DnaJ homolog subfamily C member 2 (dnajc2), Danio rerio [Q6NWJ4]

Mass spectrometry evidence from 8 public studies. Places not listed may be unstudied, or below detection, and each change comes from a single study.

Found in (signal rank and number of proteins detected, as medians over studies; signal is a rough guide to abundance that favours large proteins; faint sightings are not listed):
• embryo [#1200 of 5700 (2 studies, 520 to 2000)]
• larval trunk [#1400 of 5700 (1 study)]
• liver [#1400 of 5200 (1 study)]
• sperm [#1500 of 4700 (1 study)]
• ventricle [#2600 of 5000 (1 study)]
• PAC2 cells [#3000 of 6400 (1 study)]
• larva [#3100 of 6000 (1 study)]
• atrium [#2900 of 5300 (1 study)]

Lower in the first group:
• zebrafish PAC2 embryonic cell line cultured cells | day 14 (stationary phase) vs day 8 (exponential phase) | 1.6× (n=4)
• zebrafish PAC2 embryonic cell line cultured cells | day 18 (early stationary phase) vs day 7 (mid-exponential phase) | 1.6× (n=3)